**A0A0K8RL54, putative fructose-biphosphate aldolase, Ixodes ricinus**

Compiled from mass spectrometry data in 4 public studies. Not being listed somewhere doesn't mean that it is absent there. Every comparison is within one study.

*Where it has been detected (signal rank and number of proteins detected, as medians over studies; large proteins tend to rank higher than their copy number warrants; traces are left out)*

hemocytes [rank 18 of 220 (1 study)]
midgut [rank 63 of 430 (3 studies, 18 to 64)]

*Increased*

blood feeding vs serum feeding, in midgut of Ixodes ricinus nymphs: 2.7× (n=3)

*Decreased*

3 days of feeding vs unfed, in midgut of adult female Ixodes ricinus ticks: 1.8× (n=3)
5 days of feeding vs unfed, in midgut of adult female Ixodes ricinus ticks: 2× (n=3)
4 days after detachment vs unfed, in midgut of adult female Ixodes ricinus ticks: 2.9× (n=3)
6 days after detachment vs unfed, in midgut of adult female Ixodes ricinus ticks: 2.7× (n=3)
11 days after detachment vs unfed, in midgut of adult female Ixodes ricinus ticks: 1.7× (n=3)